Title: Gingival keratinocytes co-infected with A. actinomycetemcomitans JP2 plus Aggregatibacter aphrophilus HK83 lacking Tle5 and Glh versus wild-type HK83

Immortalized human gingival keratinocytes were co-infected for 24 hours with A. actinomycetemcomitans JP2 and either wild-type Aggregatibacter aphrophilus HK83 or a double mutant. The mutant lacks two type VI secretion effectors: Tle5, a phospholipase D, and Glh, a glycoside hydrolase. Losing both effectors abolishes the ability of A. aphrophilus to kill A. actinomycetemcomitans.

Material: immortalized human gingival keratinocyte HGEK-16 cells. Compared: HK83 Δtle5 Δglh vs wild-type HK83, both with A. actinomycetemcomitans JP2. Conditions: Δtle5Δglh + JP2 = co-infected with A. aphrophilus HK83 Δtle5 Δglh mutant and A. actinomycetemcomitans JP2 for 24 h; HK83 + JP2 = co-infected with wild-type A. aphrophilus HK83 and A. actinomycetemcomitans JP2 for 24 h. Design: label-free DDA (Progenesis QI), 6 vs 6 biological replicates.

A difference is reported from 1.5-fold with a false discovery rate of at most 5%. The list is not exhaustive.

Of 3332 proteins compared, 101 were higher and 68 lower in “Δtle5Δglh + JP2” than in “HK83 + JP2”.

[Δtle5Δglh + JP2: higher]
prs (Ribose-phosphate pyrophosphokinase) from Aggregatibacter aphrophilus: 60×, 6/6 agree, q=2e-07; ilvC (Ketol-acid reductoisomerase (NADP(+))) from Aggregatibacter aphrophilus: 27×, 6/6 agree, q=0.01; rplI (50S ribosomal protein L9) from Aggregatibacter aphrophilus: 20×, 6/6 agree, q=2e-05; glgC (Glucose-1-phosphate adenylyltransferase) from Aggregatibacter aphrophilus: 16×, 6/6 agree, q=0.003; seqA (Negative modulator of initiation of replication) from Aggregatibacter aphrophilus: 15×, 6/6 agree, q=2e-05; ADJ80_05595 (3-hydroxyisobutyrate dehydrogenase) from Aggregatibacter aphrophilus: 9.7×, 6/6 agree, q=0.002; dapA (4-hydroxy-tetrahydrodipicolinate synthase) from Aggregatibacter aphrophilus: 7.9×, 6/6 agree, q=3e-05; rpsE (30S ribosomal protein S5) from Aggregatibacter aphrophilus: 7.9×, 6/6 agree, q=3e-05; atpH (ATP synthase subunit delta) from Aggregatibacter actinomycetemcomitans: 7.8×, 6/6 agree, q=0.02; rplP (50S ribosomal protein L16) from Aggregatibacter aphrophilus: 7.6×, 6/6 agree, q=0.005; ADJ80_02910 (Chemotaxis protein) from Aggregatibacter aphrophilus: 7.4×, 6/6 agree, q=0.003; rpsO (30S ribosomal protein S15) from Aggregatibacter actinomycetemcomitans: 6.7×, 6/6 agree, q=3e-05.
ADJ80_06680 (Putrescine-binding periplasmic protein) from Aggregatibacter aphrophilus: 6.4×, 6/6 agree, q=8e-05; ADJ80_03605 (TonB-dependent receptor) from Aggregatibacter aphrophilus: 5.2×, 6/6 agree, q=0.03; rpsJ (30S ribosomal protein S10) from Aggregatibacter aphrophilus: 5×, 6/6 agree, q=3e-05; dapD (2,3,4,5-tetrahydropyridine-2,6-dicarboxylate N-succinyltransferase) from Aggregatibacter aphrophilus: 4.8×, 6/6 agree, q=0.04; rpsC (30S ribosomal protein S3) from Aggregatibacter aphrophilus: 4.6×, 6/6 agree, q=0.0003; rplR (50S ribosomal protein L18) from Aggregatibacter aphrophilus: 4.6×, 6/6 agree, q=0.0002; IL1A (Interleukin-1 alpha) from Homo sapiens: 4.6×, 6/6 agree, q=0.001; rplD (50S ribosomal protein L4) from Aggregatibacter aphrophilus: 4.5×, 6/6 agree, q=0.01; rpsT (30S ribosomal protein S20) from Aggregatibacter actinomycetemcomitans: 4.3×, 6/6 agree, q=0.02; rplT (50S ribosomal protein L20) from Aggregatibacter actinomycetemcomitans: 4.2×, 6/6 agree, q=0.001; rpoB (DNA-directed RNA polymerase subunit beta) from Aggregatibacter actinomycetemcomitans: 4.1×, 6/6 agree, q=0.02; IL1B (Interleukin-1 beta) from Homo sapiens: 4×, 6/6 agree, q=0.007.
rplO (50S ribosomal protein L15) from Aggregatibacter aphrophilus: 4×, 6/6 agree, q=0.002; rplJ (50S ribosomal protein L10) from Aggregatibacter aphrophilus: 4×, 6/6 agree, q=3e-05; ADJ80_11005 (Glyceraldehyde-3-phosphate dehydrogenase) from Aggregatibacter aphrophilus: 3.9×, 6/6 agree, q=0.0002; SC1083_1179 (Nucleoid-associated protein SC1083_1179) from Aggregatibacter actinomycetemcomitans: 3.8×, 6/6 agree, q=0.02; rplV (50S ribosomal protein L22) from Aggregatibacter actinomycetemcomitans: 3.8×, 6/6 agree, q=0.003; fabI (Enoyl-[acyl-carrier-protein] reductase) from Aggregatibacter aphrophilus: 3.7×, 6/6 agree, q=0.003; hel (Outer membrane protein P4) from Aggregatibacter aphrophilus: 3.6×, 6/6 agree, q=0.02; ADJ80_09835 (Preprotein translocase) from Aggregatibacter aphrophilus: 3.6×, 6/6 agree, q=0.02; SCC1398_0202140 (Partition protein) from Aggregatibacter actinomycetemcomitans: 3.6×, 6/6 agree, q=0.04; ADJ80_08300 (Pyruvate kinase) from Aggregatibacter aphrophilus: 3.5×, 6/6 agree, q=0.003; ADJ80_05095 (Purine nucleoside phosphoramidase) from Aggregatibacter aphrophilus: 3.4×, 6/6 agree, q=0.02; SCC1398_0206600 (Ferritin) from Aggregatibacter actinomycetemcomitans: 3.4×, 6/6 agree, q=0.01.
upp (Uracil phosphoribosyltransferase) from Aggregatibacter actinomycetemcomitans: 3.3×, 6/6 agree, q=0.01; ftsZ (Cell division protein FtsZ) from Aggregatibacter actinomycetemcomitans: 3.3×, 6/6 agree, q=0.02; RPL37A (Large ribosomal subunit protein eL43) from Homo sapiens: 3.3×, 6/6 agree, q=0.02; ICAM1 (Intercellular adhesion molecule 1) from Homo sapiens: 3.2×, 6/6 agree, q=0.007; ADJ80_07985 (Lipoprotein HlpB) from Aggregatibacter aphrophilus: 3.2×, 6/6 agree, q=0.001; rplU (50S ribosomal protein L21) from Aggregatibacter aphrophilus: 3.2×, 6/6 agree, q=0.005; RHAA1_04166 from Aggregatibacter actinomycetemcomitans: 3.1×, 6/6 agree, q=0.05; tal (Transaldolase) from Aggregatibacter actinomycetemcomitans: 3.1×, 6/6 agree, q=0.02; rplA (50S ribosomal protein L1) from Aggregatibacter aphrophilus: 3×, 6/6 agree, q=0.0005; pgi (Glucose-6-phosphate isomerase) from Aggregatibacter aphrophilus: 2.9×, 6/6 agree, q=0.03; rplS (50S ribosomal protein L19) from Aggregatibacter aphrophilus: 2.9×, 6/6 agree, q=0.01; PTGS2 (Prostaglandin G/H synthase 2) from Homo sapiens: 2.9×, 6/6 agree, q=0.02.
trxA (Thioredoxin) from Aggregatibacter aphrophilus: 2.8×, 6/6 agree, q=0.02; S100A9 (Protein S100-A9) from Homo sapiens: 2.7×, 6/6 agree, q=0.002; rpsM (30S ribosomal protein S13) from Aggregatibacter actinomycetemcomitans: 2.7×, 6/6 agree, q=0.005; ADJ80_02150 (Opacity protein and related surface antigens) from Aggregatibacter aphrophilus: 2.7×, 6/6 agree, q=0.02; rplQ (50S ribosomal protein L17) from Aggregatibacter aphrophilus: 2.6×, 6/6 agree, q=0.01; ACT75_01760 (Uncharacterized protein) from Aggregatibacter actinomycetemcomitans: 2.5×, 6/6 agree, q=0.02; SCC1398_0205080 (Putrescine-binding periplasmic protein) from Aggregatibacter actinomycetemcomitans: 2.5×, 6/6 agree, q=0.02; SCC1398_0205725 (Thioredoxin) from Aggregatibacter actinomycetemcomitans: 2.4×, 6/6 agree, q=0.02; ACT75_10675 (PTS glucose transporter subunit IIA) from Aggregatibacter actinomycetemcomitans: 2.4×, 6/6 agree, q=0.04; nusA (Transcription termination/antitermination protein NusA) from Aggregatibacter actinomycetemcomitans: 2.4×, 6/6 agree, q=0.03; ACT75_06485 (Metallophosphatase) from Aggregatibacter actinomycetemcomitans: 2.4×, 6/6 agree, q=0.04; ppa (Inorganic pyrophosphatase) from Aggregatibacter actinomycetemcomitans: 2.4×, 6/6 agree, q=0.02.
ACT75_01070 (DUF4198 domain-containing protein) from Aggregatibacter actinomycetemcomitans: 2.4×, 6/6 agree, q=0.05; rpsG (30S ribosomal protein S7) from Aggregatibacter actinomycetemcomitans: 2.4×, 6/6 agree, q=0.03; rpsR (30S ribosomal protein S18) from Aggregatibacter aphrophilus: 2.4×, 6/6 agree, q=0.04; ACT75_02640 (ABC transporter substrate-binding protein) from Aggregatibacter actinomycetemcomitans: 2.4×, 6/6 agree, q=0.02; ACT75_05985 (Glutathione peroxidase) from Aggregatibacter actinomycetemcomitans: 2.4×, 6/6 agree, q=0.01; ackA (Acetate kinase) from Aggregatibacter actinomycetemcomitans: 2.3×, 6/6 agree, q=0.05; rplF (50S ribosomal protein L6) from Aggregatibacter aphrophilus: 2.3×, 6/6 agree, q=0.04; SCC1398_0205965 (Pyruvate formate-lyase) from Aggregatibacter actinomycetemcomitans: 2.3×, 5/6 agree, q=0.05; pckA (Phosphoenolpyruvate carboxykinase (ATP)) from Aggregatibacter actinomycetemcomitans: 2.3×, 6/6 agree, q=0.03; URI1 (Unconventional prefoldin RPB5 interactor 1) from Homo sapiens: 2.3×, 6/6 agree, q=0.05; secA (Protein translocase subunit SecA) from Aggregatibacter actinomycetemcomitans: 2.3×, 6/6 agree, q=0.03; ADJ80_05105 (Pyruvate formate-lyase) from Aggregatibacter aphrophilus: 2.3×, 6/6 agree, q=0.04.
fusA (Elongation factor G) from Aggregatibacter actinomycetemcomitans: 2.3×, 6/6 agree, q=0.04; uraH (5-hydroxyisourate hydrolase) from Aggregatibacter actinomycetemcomitans: 2.2×, 6/6 agree, q=0.01; gpmA (2,3-bisphosphoglycerate-dependent phosphoglycerate mutase) from Aggregatibacter aphrophilus: 2.2×, 6/6 agree, q=0.02; ADJ80_06335 (30S ribosomal protein S1) from Aggregatibacter aphrophilus: 2.2×, 6/6 agree, q=0.03; rplE (50S ribosomal protein L5) from Aggregatibacter aphrophilus: 2.1×, 6/6 agree, q=0.03; rplX (50S ribosomal protein L24) from Aggregatibacter actinomycetemcomitans: 2.1×, 6/6 agree, q=0.05; ribH (6,7-dimethyl-8-ribityllumazine synthase) from Aggregatibacter actinomycetemcomitans: 2.1×, 6/6 agree, q=0.04; MRPS16 (Small ribosomal subunit protein bS16m) from Homo sapiens: 2×, 6/6 agree, q=0.02; ACT75_05245 (Iron ABC transporter substrate-binding protein) from Aggregatibacter actinomycetemcomitans: 2×, 6/6 agree, q=0.05; ACT75_01780 (Periplasmic serine endoprotease DegP-like) from Aggregatibacter actinomycetemcomitans: 2×, 6/6 agree, q=0.02; COPS4 (COP9 signalosome complex subunit 4) from Homo sapiens: 2×, 6/6 agree, q=0.009; iscS (Cysteine desulfurase IscS) from Aggregatibacter actinomycetemcomitans: 2×, 6/6 agree, q=0.04.
KRT6A (Keratin, type II cytoskeletal 6A) from Homo sapiens: 1.9×, 6/6 agree, q=0.05; tpiA (Triosephosphate isomerase) from Aggregatibacter aphrophilus: 1.9×, 6/6 agree, q=0.02; rplM (50S ribosomal protein L13) from Aggregatibacter aphrophilus: 1.9×, 6/6 agree, q=0.03; ADJ80_11075 (Phospholipid-binding protein MlaC) from Aggregatibacter actinomycetemcomitans: 1.9×, 6/6 agree, q=0.04; KRT3 (Keratin, type II cytoskeletal 3) from Homo sapiens: 1.9×, 6/6 agree, q=0.02; USP10 (Ubiquitin carboxyl-terminal hydrolase 10) from Homo sapiens: 1.8×, 6/6 agree, q=0.04; KRT6B (Keratin, type II cytoskeletal 6B) from Homo sapiens: 1.8×, 6/6 agree, q=0.05; SLC38A2 (Sodium-coupled neutral amino acid symporter 2) from Homo sapiens: 1.8×, 6/6 agree, q=0.004; SOD2 (Superoxide dismutase [Mn], mitochondrial) from Homo sapiens: 1.8×, 6/6 agree, q=0.04; PSAT1 (Phosphoserine aminotransferase) from Homo sapiens: 1.7×, 6/6 agree, q=0.02; H1-10 (Histone H1.10) from Homo sapiens: 1.7×, 6/6 agree, q=0.02; LMNB2 (Lamin-B2) from Homo sapiens: 1.7×, 6/6 agree, q=0.04.
KRT15 (Keratin, type I cytoskeletal 15) from Homo sapiens: 1.6×, 6/6 agree, q=0.04; S100A8 (Protein S100-A8) from Homo sapiens: 1.6×, 6/6 agree, q=0.03; NDRG1 (Protein NDRG1) from Homo sapiens: 1.6×, 6/6 agree, q=0.05; ADPRHL2 (Poly(ADP-ribose) glycohydrolase ARH3) from Homo sapiens: 1.6×, 6/6 agree, q=0.04; TPBG (Trophoblast glycoprotein) from Homo sapiens: 1.6×, 6/6 agree, q=0.04.

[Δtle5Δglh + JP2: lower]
SURF6 (Surfeit locus protein 6): 9×, 6/6 agree, q=0.004; RBM19 (Probable RNA-binding protein 19): 6.2×, 6/6 agree, q=0.01; MBNL1 (Muscleblind-like protein 1): 4.3×, 6/6 agree, q=0.007; DIAPH3 (Protein diaphanous homolog 3): 4.1×, 6/6 agree, q=0.002; UTP14A (U3 small nucleolar RNA-associated protein 14 homolog A): 3.7×, 6/6 agree, q=0.01; POLD1 (DNA polymerase delta catalytic subunit): 3.5×, 3/3 agree, q=0.04; DYNLL1 (Dynein light chain 1, cytoplasmic): 3.3×, 6/6 agree, q=0.004; CDC20 (Cell division cycle protein 20 homolog): 3.1×, 6/6 agree, q=0.05.
DDX56 (Probable ATP-dependent RNA helicase DDX56): 3.1×, 6/6 agree, q=8e-05; RNF126 (E3 ubiquitin-protein ligase RNF126): 3×, 6/6 agree, q=0.02; TP63 (Tumor protein 63): 2.9×, 6/6 agree, q=0.01; TBC1D15 (TBC1 domain family member 15): 2.9×, 6/6 agree, q=0.02; FADS2 (Acyl-CoA 6-desaturase): 2.9×, 6/6 agree, q=0.001; STAT2 (Signal transducer and activator of transcription 2): 2.9×, 6/6 agree, q=0.01; TYMS (Thymidylate synthase): 2.6×, 6/6 agree, q=0.01; LIG1 (DNA ligase 1): 2.5×, 6/6 agree, q=0.03.
BYSL (Bystin): 2.5×, 6/6 agree, q=0.007; IRF2BP2 (Interferon regulatory factor 2-binding protein 2): 2.5×, 6/6 agree, q=0.001; COMMD9 (COMM domain-containing protein 9): 2.5×, 6/6 agree, q=0.009; PSMG2 (Proteasome assembly chaperone 2): 2.4×, 6/6 agree, q=0.02; RBX1 (E3 ubiquitin-protein ligase RBX1): 2.4×, 6/6 agree, q=0.007; PDS5A (Sister chromatid cohesion protein PDS5 homolog A): 2.4×, 6/6 agree, q=0.007; DHFR (Dihydrofolate reductase): 2.4×, 6/6 agree, q=0.03; RPS17 (Small ribosomal subunit protein eS17): 2.4×, 6/6 agree, q=0.02.
MRPL55 (Large ribosomal subunit protein mL55): 2.4×, 6/6 agree, q=0.02; CCDC59 (Thyroid transcription factor 1-associated protein 26): 2.3×, 6/6 agree, q=0.04; PRMT3 (Protein arginine N-methyltransferase 3): 2.3×, 6/6 agree, q=0.03; ZMYM2 (Zinc finger MYM-type protein 2): 2.3×, 6/6 agree, q=0.03; DAG1 (Dystroglycan 1): 2.2×, 6/6 agree, q=0.03; TRMT1L (tRNA (guanine(27)-N(2))-dimethyltransferase): 2.2×, 6/6 agree, q=0.04; NTMT1 (N-terminal Xaa-Pro-Lys N-methyltransferase 1): 2.2×, 6/6 agree, q=0.02; CKS1B (Cyclin-dependent kinases regulatory subunit 1): 2.2×, 6/6 agree, q=0.006.
CCNB1 (G2/mitotic-specific cyclin-B1): 2.1×, 6/6 agree, q=0.01; ADD1 (Alpha-adducin): 2.1×, 6/6 agree, q=0.02; RRM2 (Ribonucleoside-diphosphate reductase subunit M2): 2.1×, 6/6 agree, q=0.03; THYN1 (Thymocyte nuclear protein 1): 2.1×, 6/6 agree, q=0.04; NME1-NME2 (Nucleoside diphosphate kinase): 2×, 6/6 agree, q=0.03; TOP2A (DNA topoisomerase 2-alpha): 2×, 6/6 agree, q=0.003; CCAR2 (Cell cycle and apoptosis regulator protein 2): 2×, 6/6 agree, q=0.05; LARP4 (La-related protein 4): 2×, 6/6 agree, q=0.02.
KPNA2 (Importin subunit alpha-1): 2×, 6/6 agree, q=0.02; THBS1 (Thrombospondin-1): 2×, 6/6 agree, q=0.05; WDR74 (WD repeat-containing protein 74): 1.9×, 6/6 agree, q=0.05; DDX10 (Probable ATP-dependent RNA helicase DDX10): 1.9×, 6/6 agree, q=0.02; TACC3 (Transforming acidic coiled-coil-containing protein 3): 1.9×, 6/6 agree, q=0.03; RPL12 (Large ribosomal subunit protein uL11): 1.9×, 6/6 agree, q=0.02; TPX2 (Targeting protein for Xklp2): 1.8×, 6/6 agree, q=0.02; CSK (Tyrosine-protein kinase CSK): 1.8×, 6/6 agree, q=0.02.
ENY2 (Transcription and mRNA export factor ENY2): 1.8×, 6/6 agree, q=0.04; MRPS23 (Small ribosomal subunit protein mS23): 1.8×, 6/6 agree, q=0.05; CDK4 (Cyclin-dependent kinase 4): 1.8×, 6/6 agree, q=0.01; PPAT (Amidophosphoribosyltransferase): 1.7×, 5/6 agree, q=0.03; AP3S1 (AP-3 complex subunit sigma-1): 1.7×, 6/6 agree, q=0.02; ABCE1 (ATP-binding cassette sub-family E member 1): 1.7×, 6/6 agree, q=0.02; MGST3 (Glutathione S-transferase 3, mitochondrial): 1.7×, 6/6 agree, q=0.05; RSL1D1 (Ribosomal L1 domain-containing protein 1): 1.7×, 6/6 agree, q=0.005.
MRPL37 (Large ribosomal subunit protein mL37): 1.7×, 6/6 agree, q=0.02; NUP50 (Nuclear pore complex protein Nup50): 1.7×, 6/6 agree, q=0.05; RPS27L (Ribosomal protein eS27-like): 1.7×, 6/6 agree, q=0.05; CSPG4 (Chondroitin sulfate proteoglycan 4): 1.7×, 6/6 agree, q=0.02; PTGES3 (Prostaglandin E synthase 3): 1.6×, 6/6 agree, q=0.01; BOLA2 (BolA-like protein 2): 1.6×, 6/6 agree, q=0.02; UBTF (Nucleolar transcription factor 1): 1.6×, 6/6 agree, q=0.02; G3BP1 (Ras GTPase-activating protein-binding protein 1): 1.6×, 6/6 agree, q=0.02.
CHMP4A (Charged multivesicular body protein 4a): 1.6×, 6/6 agree, q=0.03; RPS13 (Small ribosomal subunit protein uS15): 1.6×, 6/6 agree, q=0.02; EHD2 (EH domain-containing protein 2): 1.5×, 6/6 agree, q=0.03; RBMS1 (RNA-binding motif, single-stranded-interacting protein 1): 1.5×, 6/6 agree, q=0.03.

Bacterial ribosomal proteins, RNA polymerase and metabolic enzymes are strongly over-represented among the higher rows. This fits a larger surviving bacterial population rather than a change made by the host cells. Host interleukin-1 alpha, interleukin-1 beta and ICAM1 are higher, whereas nucleolar and ribosome-biogenesis factors (SURF6, RBM19, UTP14A, DDX56) and DNA-replication and mitosis proteins (POLD1, LIG1, CDC20, TYMS) are lower.